CtsL3 cathepsin L, Drosophila melanogaster

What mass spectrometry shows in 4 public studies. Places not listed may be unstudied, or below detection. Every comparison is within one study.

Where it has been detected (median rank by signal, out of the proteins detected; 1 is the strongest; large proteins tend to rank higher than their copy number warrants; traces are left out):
• prepupa  rank 2800 of 6900 (1 study)
• head  rank 4100 of 6200 (2 studies, 3700 to 4500)

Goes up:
• indirect flight muscles of adult Drosophila melanogaster | salm knockdown vs wild type | 4.2x (n=2)

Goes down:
• Drosophila melanogaster prepupae | Lsp2 knockdown vs control | 3x (n=6)

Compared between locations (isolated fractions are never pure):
• Drosophila melanogaster | jump muscle vs flight muscle | 2.3x higher (n=2)